# Pseudomonas aeruginosa PA14_63330 – Putative glycerolphosphodiesterase [A0A0H2ZI53]

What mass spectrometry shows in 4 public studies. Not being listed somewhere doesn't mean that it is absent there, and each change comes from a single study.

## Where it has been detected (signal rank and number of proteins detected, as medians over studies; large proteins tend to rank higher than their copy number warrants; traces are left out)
  cultured cells  #1800 of 2700 (3 studies, 1500 to 1800)

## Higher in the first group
  Pseudomonas aeruginosa PA14 cells grown in metal-replete chemically defined medium; 10 µM calprotectin vs untreated: 3.5× (n=5)

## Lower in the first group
  Pseudomonas aeruginosa UCBPP-PA14 cells in MOPS minimal medium; 24 h carbon starvation (after nitrogen starvation) vs 48 h nitrogen starvation: 1.7× (n=4)
  Pseudomonas aeruginosa UCBPP-PA14 cells in MOPS minimal medium; nutrient-replete growth vs 48 h nitrogen starvation: 3.8× (n=4)